== rplR, 50S ribosomal protein L18, Acinetobacter baumannii [D0CD13] ==

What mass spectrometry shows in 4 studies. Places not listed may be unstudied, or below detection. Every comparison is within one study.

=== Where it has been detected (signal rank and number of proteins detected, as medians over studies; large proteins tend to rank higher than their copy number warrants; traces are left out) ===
- cultured cells	no. 130 of 1800 (3 studies, 29 to 270)

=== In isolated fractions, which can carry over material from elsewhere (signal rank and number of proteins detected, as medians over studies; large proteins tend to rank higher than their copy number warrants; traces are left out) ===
- cultured cells, culture medium	no. 230 of 820 (1 study)

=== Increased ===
- xanthocillin X vs DMSO [Acinetobacter baumannii ATCC 19606 cells]: 1.6x (n=4)
- lyophilized vs flash-frozen cell pellets before bead-beating [cultured Acinetobacter baumannii multi-drug resistant environmental strain AB472 cells grown in LB broth]: 3.6x (n=5)